**AKAP8L (A-kinase anchoring protein 8 like) in Sus scrofa**

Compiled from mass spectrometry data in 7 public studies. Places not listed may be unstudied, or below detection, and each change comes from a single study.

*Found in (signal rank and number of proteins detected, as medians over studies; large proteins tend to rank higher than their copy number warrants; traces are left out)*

ileum: no. 1300 of 3300 (1 study)
peripheral blood mononuclear cells: no. 1600 of 2800 (1 study)
endometrium: no. 2200 of 5100 (1 study)
duodenum: no. 2400 of 3500 (1 study)
pancreas: no. 3700 of 6500 (2 studies, 3500 to 3800)
pancreatic ductal organoids: no. 4500 of 8300 (1 study)
lung: no. 4200 of 6100 (1 study)